Title: ARO2, Chorismate synthase, Candida albicans [A0A1D8PTK1]

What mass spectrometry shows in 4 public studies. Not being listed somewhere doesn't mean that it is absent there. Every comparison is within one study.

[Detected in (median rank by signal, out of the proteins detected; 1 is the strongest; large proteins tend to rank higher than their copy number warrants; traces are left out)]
cultured cells; rank 370 of 3600 (3 studies, 300 to 370)
bone marrow-derived macrophages (Mus musculus with Candida albicans); rank 1500 of 9300 (1 study)

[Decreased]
Spider medium vs YNB minimal medium — Candida albicans SC5314 cells — 2.1× (n=4)